**Mouse embryonic stem cells with miniTurbo-RBM7: streptavidin capture after 1 h of added biotin versus none**

RBM7, the RNA-binding subunit of the NEXT complex that targets nuclear RNAs for exosome decay, was fused to the biotin ligase miniTurbo in mouse embryonic stem cells. Cells were given biotin for one hour or none, and biotin-tagged proteins were isolated on streptavidin beads. The comparison reveals proteins whose labelling by the bait depends on the added biotin.

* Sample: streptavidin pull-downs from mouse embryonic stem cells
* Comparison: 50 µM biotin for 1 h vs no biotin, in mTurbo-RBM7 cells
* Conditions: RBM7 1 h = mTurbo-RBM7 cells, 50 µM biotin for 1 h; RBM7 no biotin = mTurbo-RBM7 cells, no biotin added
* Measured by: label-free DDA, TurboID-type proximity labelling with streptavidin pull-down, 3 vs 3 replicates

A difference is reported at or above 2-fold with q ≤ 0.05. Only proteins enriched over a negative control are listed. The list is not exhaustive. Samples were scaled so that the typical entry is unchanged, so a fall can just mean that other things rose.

Of 761 proteins tested, 60 were higher and none lower in “RBM7 1 h” than in “RBM7 no biotin”.

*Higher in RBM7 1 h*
* Tfip11  15x, 3/3 agree, q=0.02
* Matr3  9.7x, 3/3 agree, q=0.006
* Ik  8.8x, 3/3 agree, q=0.004
* Cpsf2  7.6x, 3/3 agree, q=0.004
* Strbp  7.2x, 3/3 agree, q=0.007
* Tasor  6.5x, 3/3 agree, q=0.01
* Znf106  6.5x, 3/3 agree, q=0.004
* Ccnt1  5.7x, 3/3 agree, q=0.02
* Sbno1  5.7x, 3/3 agree, q=0.01
* Ilf2  5.6x, 3/3 agree, q=0.01
* Tagln2  4.9x, 3/3 agree, q=0.03
* Ddx42  4.4x, 3/3 agree, q=0.004
* Sall4  4.3x, 3/3 agree, q=0.004
* Snrnp40  4.3x, 3/3 agree, q=0.01
* Fubp1  4.1x, 3/3 agree, q=0.004
* Bclaf1  4x, 3/3 agree, q=0.02
* Aqr  3.9x, 3/3 agree, q=0.008
* Xiap  3.7x, 3/3 agree, q=0.004
* Pcnp  3.7x, 3/3 agree, q=0.01
* Xab2  3.4x, 3/3 agree, q=0.004
* Rbm22  3.1x, 3/3 agree, q=0.03
* Sf3b6  3x, 3/3 agree, q=0.01
* Hells  3x, 3/3 agree, q=0.005
* Snrpd2  2.9x, 3/3 agree, q=0.03
* Ppp4r3a  2.9x, 3/3 agree, q=0.05
* Znf638  2.9x, 3/3 agree, q=0.01
* Cpsf7  2.7x, 3/3 agree, q=0.006
* Phf3  2.7x, 3/3 agree, q=0.03
* Snrpd1  2.6x, 3/3 agree, q=0.004
* Tdrp  2.6x, 3/3 agree, q=0.02
* Cdc5l  2.5x, 3/3 agree, q=0.01
* Znf609  2.5x, 3/3 agree, q=0.01
* Med15  2.5x, 3/3 agree, q=0.02
* Rbm7  2.5x, 3/3 agree, q=0.01
* Exosc1  2.5x, 3/3 agree, q=0.01
* Rbbp6  2.4x, 3/3 agree, q=0.01
* Agfg1  2.4x, 3/3 agree, q=0.04
* Exosc10  2.3x, 3/3 agree, q=0.006
* Rbm25  2.3x, 3/3 agree, q=0.005
* Exosc3  2.3x, 3/3 agree, q=0.004
* Nhp2  2.3x, 3/3 agree, q=0.007
* Chd4  2.2x, 3/3 agree, q=0.02
* Puf60  2.2x, 3/3 agree, q=0.05
* Isy1  2.2x, 3/3 agree, q=0.02
* Prpf40a  2.2x, 3/3 agree, q=0.007
* Mphosph6  2.2x, 3/3 agree, q=0.005
* Sart1  2.2x, 3/3 agree, q=0.01
* Rbm10  2.2x, 3/3 agree, q=0.05
* Cfdp1  2.2x, 3/3 agree, q=0.02
* Cd2bp2  2.2x, 3/3 agree, q=0.02
* Rrp15  2.1x, 2/2 agree, q=0.03
* Hnrnpa1  2.1x, 3/3 agree, q=0.01
* Exosc6  2.1x, 3/3 agree, q=0.02
* Bud13  2.1x, 3/3 agree, q=0.04
* Ddx23  2.1x, 3/3 agree, q=0.01
* Ddx5  2.1x, 3/3 agree, q=0.007
* Wdr33  2.1x, 3/3 agree, q=0.04
* Hcfc1  2.1x, 3/3 agree, q=0.01
* Zc3h18  2x, 3/3 agree, q=0.008
* Ppp2r2a  2x, 3/3 agree, q=0.03

The gains include splicing factors (TFIP11, IK, AQR, SYF1, RBM22, SF3B6, SNRPD1, SNRPD2, PUF60) and cleavage and polyadenylation factors (CPSF2, CPSF7, WDR33). This points to RBM7 operating close to nascent transcript processing. The closest NEXT partners are already labelled from biotin in the culture medium, so they do not stand out in this comparison.